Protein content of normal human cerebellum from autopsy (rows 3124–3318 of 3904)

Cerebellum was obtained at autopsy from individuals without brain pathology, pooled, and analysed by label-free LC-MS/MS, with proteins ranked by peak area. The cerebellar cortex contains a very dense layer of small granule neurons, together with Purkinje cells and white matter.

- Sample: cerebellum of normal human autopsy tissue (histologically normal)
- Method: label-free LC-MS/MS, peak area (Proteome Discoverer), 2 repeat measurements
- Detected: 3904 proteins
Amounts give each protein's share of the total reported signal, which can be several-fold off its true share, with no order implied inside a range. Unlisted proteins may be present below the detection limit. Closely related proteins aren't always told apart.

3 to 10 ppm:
ACSBG1 (Long-chain-fatty-acid--CoA ligase ACSBG1) [Q96GR2]; AP3B1 (AP-3 complex subunit beta-1) [O00203]; APBB1 (Amyloid beta precursor protein binding family B member 1) [O00213]; APOB (Apolipoprotein B-100) [P04114]; ARFGEF1 (Brefeldin A-inhibited guanine nucleotide-exchange protein 1) [Q9Y6D6]; ARFGEF2 (Brefeldin A-inhibited guanine nucleotide-exchange protein 2) [Q9Y6D5]; ARSA (Arylsulfatase A) [P15289]; ASAP1 (Arf-GAP with SH3 domain, ANK repeat and PH domain-containing protein 1) [Q9ULH1]; ASAP2 (Arf-GAP with SH3 domain, ANK repeat and PH domain-containing protein 2) [O43150]; ASH2L (Set1/Ash2 histone methyltransferase complex subunit ASH2) [Q9UBL3]; ASTN1 (Astrotactin-1) [O14525]; ATCAY (Caytaxin) [Q86WG3]; ATP13A1 (Endoplasmic reticulum transmembrane helix translocase) [Q9HD20]; BACC1 (BPTF-associated chromatin complex component 1) [Q8IXM2]; BAZ1B (Tyrosine-protein kinase BAZ1B) [Q9UIG0]; BRCC3 (Lys-63-specific deubiquitinase BRCC36) [P46736]; BUD31 (Protein BUD31 homolog) [P41223]; C1QB (Complement C1q subcomponent subunit B) [P02746]; C1QC (Complement C1q subcomponent subunit C) [P02747]; CAMSAP3 (Calmodulin-regulated spectrin-associated protein 3) [Q9P1Y5]; CAPS (Calcyphosin) [Q13938]; CARMIL2 (Capping protein, Arp2/3 and myosin-I linker protein 2) [Q6F5E8]; CCDC47 (PAT complex subunit CCDC47) [Q96A33]; CCM2 (Cerebral cavernous malformations 2 protein) [Q9BSQ5]; CCZ1B (Vacuolar fusion protein CCZ1 homolog B) [P86790].
CD55 (Complement decay-accelerating factor) [P08174]; CELF4 (CUGBP Elav-like family member 4) [Q9BZC1]; CETN2 (Centrin-2) [P41208]; CFAP20 (Cilia- and flagella-associated protein 20) [Q9Y6A4]; CFH (Complement factor H) [P08603]; CIAO2B (Cytosolic iron-sulfur assembly component 2B) [Q9Y3D0]; CIT (Citron Rho-interacting kinase) [O14578]; CKAP4 (Cytoskeleton-associated protein 4) [Q07065]; CLYBL (Citramalyl-CoA lyase, mitochondrial) [Q8N0X4]; CRABP1 (Cellular retinoic acid-binding protein 1) [P29762]; CRYZL1 (Quinone oxidoreductase-like protein 1) [O95825]; CTNND1 (Catenin delta-1) [O60716]; CUL2 (Cullin-2) [Q13617]; DDX19A (ATP-dependent RNA helicase DDX19A) [Q9NUU7]; DDX19B (ATP-dependent RNA helicase DDX19B) [Q9UMR2]; DOCK3 (Dedicator of cytokinesis protein 3) [Q8IZD9]; DRG2 (Developmentally-regulated GTP-binding protein 2) [P55039]; DSP (Desmoplakin) [P15924]; DTYMK (Thymidylate kinase) [P23919]; ECPAS (Proteasome adapter and scaffold protein ECM29) [Q5VYK3]; EIF3D (Eukaryotic translation initiation factor 3 subunit D) [O15371]; EIF3E (Eukaryotic translation initiation factor 3 subunit E) [P60228]; EIF3I (Eukaryotic translation initiation factor 3 subunit I) [Q13347]; EIF5B (Eukaryotic translation initiation factor 5B) [O60841]; ELMO2 (Engulfment and cell motility protein 2) [Q96JJ3].
EMC1 (ER membrane protein complex subunit 1) [Q8N766]; EPS8 (Epidermal growth factor receptor kinase substrate 8) [Q12929]; FBXL20 (F-box/LRR-repeat protein 20) [Q96IG2]; FKBP15 (FK506-binding protein 15) [Q5T1M5]; FNTB (Protein farnesyltransferase subunit beta) [P49356]; GALC (Galactocerebrosidase) [P54803]; GALM (Galactose mutarotase) [Q96C23]; GAN (Gigaxonin) [Q9H2C0]; GCN1 (Stalled ribosome sensor GCN1) [Q92616]; GK (Glycerol kinase) [P32189]; GK3 (Glycerol kinase 3) [Q14409]; GLG1 (Golgi apparatus protein 1) [Q92896]; GPX3 (Glutathione peroxidase 3) [P22352]; GRIK2 (Glutamate receptor ionotropic, kainate 2) [Q13002]; GRSF1 (G-rich sequence factor 1) [Q12849]; GSTZ1 (Maleylacetoacetate isomerase) [O43708]; HARS2 (Histidine--tRNA ligase, mitochondrial) [P49590]; HBS1L (HBS1-like protein) [Q9Y450]; HCN2 (Potassium/sodium hyperpolarization-activated cyclic nucleotide-gated channel 2) [Q9UL51]; HDDC3 (Guanosine-3',5'-bis(diphosphate) 3'-pyrophosphohydrolase MESH1) [Q8N4P3]; HK3 (Hexokinase-3) [P52790]; HSPB8 (Heat shock protein beta-8) [Q9UJY1]; IGBP1 (Immunoglobulin-binding protein 1) [P78318]; ITGB8 (Integrin beta-8) [P26012]; ITPK1 (Inositol-tetrakisphosphate 1-kinase) [Q13572].
KCTD1 (BTB/POZ domain-containing protein KCTD1) [Q719H9]; KRT35 (Keratin, type I cuticular Ha5) [Q92764]; KRT36 (Keratin, type I cuticular Ha6) [O76013]; KRT38 (Keratin, type I cuticular Ha8) [O76015]; LGI3 (Leucine-rich repeat LGI family member 3) [Q8N145]; LMTK2 (Serine/threonine-protein kinase LMTK2) [Q8IWU2]; LSM12 (Protein LSM12) [Q3MHD2]; LSM4 (U6 snRNA-associated Sm-like protein LSm4) [Q9Y4Z0]; MAP2K3 (Dual specificity mitogen-activated protein kinase kinase 3) [P46734]; MBOAT7 (Membrane-bound acylglycerophosphatidylinositol O-acyltransferase MBOAT7) [Q96N66]; MCRIP1 (Mapk-regulated corepressor-interacting protein 1) [C9JLW8]; MDGA1 (MAM domain-containing glycosylphosphatidylinositol anchor protein 1) [Q8NFP4]; METTL26 (Methyltransferase-like 26) [Q96S19]; MFF (Mitochondrial fission factor) [Q9GZY8]; MIEN1 (Migration and invasion enhancer 1) [Q9BRT3]; MIX23 (Protein MIX23) [Q4VC31]; MOB4 (MOB-like protein phocein) [Q9Y3A3]; MRPL12 (Large ribosomal subunit protein bL12m) [P52815]; MSH2 (DNA mismatch repair protein Msh2) [P43246]; MT-ATP8 (ATP synthase F(0) complex subunit 8) [P03928]; MTARC2 (Mitochondrial amidoxime reducing component 2) [Q969Z3]; MTCL1 (Microtubule cross-linking factor 1) [Q9Y4B5]; MTMR9 (Myotubularin-related protein 9) [Q96QG7]; MYO1D (Unconventional myosin-Id) [O94832]; NAA15 (N-alpha-acetyltransferase 15, NatA auxiliary subunit) [Q9BXJ9].
NCKIPSD (NCK-interacting protein with SH3 domain) [Q9NZQ3]; NELFCD (Negative elongation factor C/D) [Q8IXH7]; NOLC1 (Nucleolar and coiled-body phosphoprotein 1) [Q14978]; NOMO1 (BOS complex subunit NOMO1) [Q15155]; NOMO2 (BOS complex subunit NOMO2) [Q5JPE7]; NPC1 (NPC intracellular cholesterol transporter 1) [O15118]; NUDT2 (Bis(5'-nucleosyl)-tetraphosphatase [asymmetrical]) [P50583]; NUP54 (Nucleoporin p54) [Q7Z3B4]; NUP88 (Nuclear pore complex protein Nup88) [Q99567]; NUP93 (Nuclear pore complex protein Nup93) [Q8N1F7]; OPTN (Optineurin) [Q96CV9]; PACS2 (Phosphofurin acidic cluster sorting protein 2) [Q86VP3]; PAF1 (RNA polymerase II-associated factor 1 homolog) [Q8N7H5]; PAXX (Protein PAXX) [Q9BUH6]; PDP1 ([Pyruvate dehydrogenase [acetyl-transferring]]-phosphatase 1, mitochondrial) [Q9P0J1]; PDPK1 (3-phosphoinositide-dependent protein kinase 1) [O15530]; PEF1 (Peflin) [Q9UBV8]; PEX14 (Peroxisomal membrane protein PEX14) [O75381]; PIGK (GPI-anchor transamidase) [Q92643]; PIK3C2A (Phosphatidylinositol 4-phosphate 3-kinase C2 domain-containing subunit alpha) [O00443]; PIK3C3 (Phosphatidylinositol 3-kinase catalytic subunit type 3) [Q8NEB9]; PIK3R4 (Phosphoinositide 3-kinase regulatory subunit 4) [Q99570]; PLD1 (Phospholipase D1) [Q13393]; PLD3 (5'-3' exonuclease PLD3) [Q8IV08]; PLXNA2 (Plexin-A2) [O75051].
PLXNA3 (Plexin-A3) [P51805]; PLXND1 (Plexin-D1) [Q9Y4D7]; POLR2E (DNA-directed RNA polymerases I, II, and III subunit RPABC1) [P19388]; POMGNT2 (Protein O-linked-mannose beta-1,4-N-acetylglucosaminyltransferase 2) [Q8NAT1]; PPCS (Phosphopantothenate--cysteine ligase) [Q9HAB8]; PPP1R8 (Nuclear inhibitor of protein phosphatase 1) [Q12972]; PPP1R9A (Neurabin-1) [Q9ULJ8]; PPP6R3 (Serine/threonine-protein phosphatase 6 regulatory subunit 3) [Q5H9R7]; PTPN13 (Tyrosine-protein phosphatase non-receptor type 13) [Q12923]; PTRHD1 (Putative peptidyl-tRNA hydrolase PTRHD1) [Q6GMV3]; PYM1 (Partner of Y14 and mago) [Q9BRP8]; RANBP9 (Ran-binding protein 9) [Q96S59]; RBBP5 (Retinoblastoma-binding protein 5) [Q15291]; RBBP9 (Serine hydrolase RBBP9) [O75884]; RBM26 (RNA-binding protein 26) [Q5T8P6]; RECQL (ATP-dependent DNA helicase Q1) [P46063]; RIC8B (Chaperone Ric-8B) [Q9NVN3]; RING1 (E3 ubiquitin-protein ligase RING1) [Q06587]; RPL35A (Large ribosomal subunit protein eL33) [P18077]; SCN8A (Sodium channel protein type 8 subunit alpha) [Q9UQD0]; SEC24B (Protein transport protein Sec24B) [O95487]; SELENOH (Selenoprotein H) [Q8IZQ5]; SELENOO (Protein adenylyltransferase SelO, mitochondrial) [Q9BVL4]; SGCD (Delta-sarcoglycan) [Q92629]; SHOC2 (Leucine-rich repeat protein SHOC-2) [Q9UQ13].
SIAE (Sialate O-acetylesterase) [Q9HAT2]; SLC39A10 (Zinc transporter ZIP10) [Q9ULF5]; SLTM (SAFB-like transcription modulator) [Q9NWH9]; SMARCA1 (SWI/SNF-related matrix-associated actin-dependent regulator of chromatin subfamily A member 1) [P28370]; SMCHD1 (Structural maintenance of chromosomes flexible hinge domain-containing protein 1) [A6NHR9]; SMG9 (Nonsense-mediated mRNA decay factor SMG9) [Q9H0W8]; SMYD5 (Protein-lysine N-trimethyltransferase SMYD5) [Q6GMV2]; SPATA20 (Spermatogenesis-associated protein 20) [Q8TB22]; SPHKAP (A-kinase anchor protein SPHKAP) [Q2M3C7]; SPOCD1 (SPOC domain-containing protein 1) [Q6ZMY3]; SRPK1 (SRSF protein kinase 1) [Q96SB4]; SRPRA (Signal recognition particle receptor subunit alpha) [P08240]; SRXN1 (Sulfiredoxin-1) [Q9BYN0]; STK25 (Serine/threonine-protein kinase 25) [O00506]; STRN4 (Striatin-4) [Q9NRL3]; SUN1 (SUN domain-containing protein 1) [O94901]; TBC1D15 (TBC1 domain family member 15) [Q8TC07]; TCF25 (Ribosome quality control complex subunit TCF25) [Q9BQ70]; THEM6 (Protein THEM6) [Q8WUY1]; THOC2 (THO complex subunit 2) [Q8NI27]; THOC3 (THO complex subunit 3) [Q96J01]; TIMM29 (Mitochondrial import inner membrane translocase subunit Tim29) [Q9BSF4]; TIPRL (TIP41-like protein) [O75663]; TMOD1 (Tropomodulin-1) [P28289]; TOMM40 (Mitochondrial import receptor subunit TOM40 homolog) [O96008].
TP53RK (EKC/KEOPS complex subunit TP53RK) [Q96S44]; TRAF7 (E3 ubiquitin-protein ligase TRAF7) [Q6Q0C0]; TRAPPC1 (Trafficking protein particle complex subunit 1) [Q9Y5R8]; TRAPPC10 (Trafficking protein particle complex subunit 10) [P48553]; TRAPPC9 (Trafficking protein particle complex subunit 9) [Q96Q05]; TRIM46 (Tripartite motif-containing protein 46) [Q7Z4K8]; TRIP10 (Cdc42-interacting protein 4) [Q15642]; TTC1 (Tetratricopeptide repeat protein 1) [Q99614]; U2SURP (U2 snRNP-associated SURP motif-containing protein) [O15042]; UBE3A (Ubiquitin-protein ligase E3A) [Q05086]; UBXN4 (UBX domain-containing protein 4) [Q92575]; VCPIP1 (Deubiquitinating protein VCPIP1) [Q96JH7]; VPS33B (Vacuolar protein sorting-associated protein 33B) [Q9H267]; VPS50 (Syndetin) [Q96JG6]; VWA8 (von Willebrand factor A domain-containing protein 8) [A3KMH1]; WASF3 (Actin-binding protein WASF3) [Q9UPY6]; WDR11 (WD repeat-containing protein 11) [Q9BZH6]; WDR26 (WD repeat-containing protein 26) [Q9H7D7]; WFS1 (Wolframin) [O76024]; ZER1 (Protein zer-1 homolog) [Q7Z7L7].